**STOX2 (Storkhead-box protein 2) in Homo sapiens [Q9P2F5]**

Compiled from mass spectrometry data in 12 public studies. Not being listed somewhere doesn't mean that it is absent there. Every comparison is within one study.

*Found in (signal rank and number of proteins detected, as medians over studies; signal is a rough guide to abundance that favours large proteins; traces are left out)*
iPSC-derived neural cells  no. 4900 of 8300 (1 study)
induced pluripotent stem cells  no. 5500 of 8000 (1 study)

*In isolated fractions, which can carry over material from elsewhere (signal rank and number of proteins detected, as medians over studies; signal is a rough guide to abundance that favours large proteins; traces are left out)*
angular gyrus, sarkosyl-insoluble fraction  no. 860 of 7500 (1 study)

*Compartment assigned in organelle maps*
ribosome  iNeurons

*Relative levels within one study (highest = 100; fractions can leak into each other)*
BT-20 cells 100, HCC38 cells 99, SUM149PT cells 94, HCC1143 cells 92, down to CAL-51 cells 39

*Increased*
10-week cortical organoids differentiated from human induced pluripotent stem cells vs human induced pluripotent stem cells (UCLiOO017-A-1 line) | cortical organoids (IDMA medium) vs undifferentiated iPSCs | quantified only in IDMA organoid (n=3)

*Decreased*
human HEK293T cells | MG132 vs DMSO in cysteine-free medium | 1.7× (n=4)
human KOLF2.1J iPSCs differentiated into neurons in culture | day 3 of neuronal differentiation vs undifferentiated iPSCs | 2× (n=5)
human NCI-H1944 lung adenocarcinoma cells | IFN-γ (48 h) vs no IFN-γ, both with negative control siRNA | 1.4× (n=3)
human NCI-H1944 lung adenocarcinoma cells | IFN-γ (24 h) vs no IFN-γ, both with PTP4A1 siRNA | 1.4× (n=3)
human NCI-H1944 lung adenocarcinoma cells | IFN-γ (48 h) vs no IFN-γ, both with PTP4A1 siRNA | 1.4× (n=3)

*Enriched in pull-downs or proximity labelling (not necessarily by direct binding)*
anti-FLAG pull-downs from human HEK293T cells | FLAG-SCRIB pull-down vs control pull-down | quantified only in SCRIB bait (n=9)
streptavidin pull-downs of biotinylated proteins from human HEK293 T-REx cells expressing miniTurboID-V5 | PRICKLE2 miniTurboID vs miniTurboID alone | 4× (n=5)
streptavidin pull-downs of biotinylated proteins from human HEK293 T-REx cells expressing miniTurboID-V5 | PRICKLE3 miniTurboID vs miniTurboID alone | 9.5× (n=5)

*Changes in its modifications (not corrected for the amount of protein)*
S846 phosphorylation (Q9P2F5): human ML-1 cells | 10% serum (10 min) vs untreated | 2.5× higher (n=4)
S886 phosphorylation (Q9P2F5): human BT-474 cells | 10% serum (10 min) vs untreated | 6.2× higher (n=4)
S886 phosphorylation (Q9P2F5): human ML-1 cells | 10% serum (10 min) vs untreated | 4× higher (n=4)